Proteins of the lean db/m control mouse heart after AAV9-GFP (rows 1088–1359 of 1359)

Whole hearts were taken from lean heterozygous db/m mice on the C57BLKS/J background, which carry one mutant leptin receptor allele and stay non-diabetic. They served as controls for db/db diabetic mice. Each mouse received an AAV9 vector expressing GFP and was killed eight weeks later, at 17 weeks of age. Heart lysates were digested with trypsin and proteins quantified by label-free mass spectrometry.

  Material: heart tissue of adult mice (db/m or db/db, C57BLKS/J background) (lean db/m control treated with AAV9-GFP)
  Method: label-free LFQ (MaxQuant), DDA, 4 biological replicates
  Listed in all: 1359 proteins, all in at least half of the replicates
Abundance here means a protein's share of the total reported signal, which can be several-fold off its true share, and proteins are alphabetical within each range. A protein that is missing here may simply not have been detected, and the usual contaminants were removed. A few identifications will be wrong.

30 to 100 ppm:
  Abcb7
  Acad11
  Ace
  Acot1
  Acot9
  Actr1b
  Ap2a2
  Apmap
  Arpp19
  As3mt
  Atpaf2
  Cand1
  Cap2
  Cars2
  Cbr2
  Ccdc90b
  Cnn2
  Cope
  Cpox
  Ctnnb1
  Dctn1
  Diablo
  Dpep1
  Dynlt3
  Ecsit
  Eea1
  Eif3b
  Eif3c
  Eif3e
  Eif4b
  Ezr
  F13a1
  Fbp2
  Flad1
  Ftl1
  Ganab
  Gda
  Glg1
  Gls
  Gorasp2
  H2-L
  Hagh
  Hmox2
  Hsd17b11
  Hspa4l
  Hyou1
  Ighg1
  Iglc2/Iglc3
  Iglv1
  Ipo5
  Itga6
  Kars1
  Khsrp
  Klhl41
  Kpnb1
  Lama4
  Lars2
  Map2k2
  Mcfd2
  Mri1
  Msi2
  Msrb3
  mt-Nd2
  Mterf2
  Mybphl
  Myl4
  Nars1
  Ndrg1
  Nedd4
  Nit1
  Nudt8
  Pafah1b2
  Palld
  Por
  Ppm1g
  Ppp1r3a
  Ppp3ca/Ppp3cb
  Pptc7
  Prkab2
  Psmd12
  Psmd7
  Ptcd3
  Purb
  Rab10
  Rab5a
  Rab5b
  Rpl30
  Sacm1l
  Sec31a
  Serpina3n
  Serpina6
  Slc25a46
  Slk
  Snd1
  Sorbs1
  Sord
  Speg
  Spryd4
  Surf4
  Tacc2
  Tmed2
  Tpr
  Trim54
  Txnrd1
  Ubap2l
  Ubxn4
  Ucp1
  Ucp3
  Vasp
  Wars1
  Xirp1

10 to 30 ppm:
  1810009N02Rik
  Aars1
  Abce1
  Acad10
  Afm
  Akt2
  Aldh1l2
  Aldob
  Ank3
  Aprt
  Arf4
  Atp6v1b2
  Bcs1l
  C8a
  C8b
  Capg
  Cbr4
  Cmya5
  Col5a2
  Comp
  Comtd1
  Cops5
  Cpne1
  Cpped1
  Cpt1a
  Cul5
  Dbnl
  Dhrs1
  Dlg1
  Dnm2
  Dpp3
  Dsp
  Ecpas
  Egfr
  Ehbp1l1
  Eif3a
  Eif4g2
  Entpd2
  Epb41l2
  Fadd
  Fmod
  Fn1
  Fubp1
  Fxr1
  Galk1
  Gk
  Gm12250
  Golga4
  Grsf1
  Hmbs
  Hnmt
  Hnrnpc
  Igfbp7
  Itih3
  Ivns1abp
  Ktn1
  Map3k20
  Matr3
  Metap2
  Mrps31
  Myh11
  Myl9/Myl12b
  Myo18a
  Naprt
  Nploc4
  Nt5c2
  Nucb1
  Osbp
  Pbxip1
  Pgm3
  Phyhd1
  Plaa
  Plec
  Plxnb2
  Pon1
  Prelp
  Prkg1
  Prps1/Prps2
  Psmb10
  Psmd11
  Psmd13
  Psmd14
  Psmd9
  Ptpa
  Pxn
  Pygl
  Qars1
  Rhot1
  Rps15
  Samhd1
  Septin11
  Serpina3m
  Serping1
  Sirt2
  Sirt3
  Snap23
  Sncg
  Snx2
  Stard10
  Stoml2
  Sugt1
  Tap2
  Thbs4
  Tln2
  Tmem38a
  Tnpo1
  Treml1
  Uba3
  Ube2o
  Uggt1
  Vat1
  Vcpip1
  Vps52
  Vwf
  Xpnpep1
  Ybx2

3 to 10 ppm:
  Akap9
  Cab39
  Chd4
  Col1a1
  Copg1
  Copg2
  Ctbp1
  Fscn1
  Gbp2/Gbp1
  Grn
  Ifi204/Mndal
  Igh-VJ558
  Ipo7
  Lrp1
  Luc7l3
  Mmrn1
  Mybbp1a
  Mypn
  Nhlrc2
  Nr3c1
  Pank4
  Pi4ka
  Ppp1r12a
  Rad21
  Rap1gds1
  Rftn1
  Rilp
  Sms
  Tgfb1i1
  Tnks1bp1
  Tnxb
  Tor1aip1
  Ubr3
  Ubr4
  Ubxn1
  Vldlr

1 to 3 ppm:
  Alpk2
  Atp6v1f
  Esyt1
  Fnta
  Gsta3
  Ints3
  Krt19
  Mms19
  Sec23a